**Flagellin (fliC) in Azotobacter vinelandii [[gene=fliC]]**

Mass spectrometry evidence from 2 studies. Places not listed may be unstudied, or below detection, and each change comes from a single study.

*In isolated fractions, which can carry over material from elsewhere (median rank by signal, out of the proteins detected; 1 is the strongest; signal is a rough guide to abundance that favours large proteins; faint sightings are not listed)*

- cultured cells, partially purified extract; no. 30 of 1300 (1 study)
- cultured cells, outer membrane; no. 90 of 430 (1 study)
- cultured cells, cytoplasm; no. 150 of 750 (1 study)